XP_005665357.1 (myomesin-1 isoform X1) in Sus scrofa

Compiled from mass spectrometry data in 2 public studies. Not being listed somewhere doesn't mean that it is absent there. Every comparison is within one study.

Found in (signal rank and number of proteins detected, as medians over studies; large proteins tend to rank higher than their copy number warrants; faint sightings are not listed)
• skeletal muscle; #48 of 1800 (2 studies, 45 to 51)
• heart; #36 of 900 (1 study)
• biceps femoris muscle; #42 of 910 (1 study)
• skeletal muscle (upper arm); #56 of 1600 (1 study)
• skeletal muscle (thigh); #60 of 1700 (1 study)
• triceps brachii muscle; #46 of 950 (1 study)

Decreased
• skeletal muscle of domestic pigs | DMD exon 52 deletion vs wild type, younger than 1 week | 1.5× (n=4)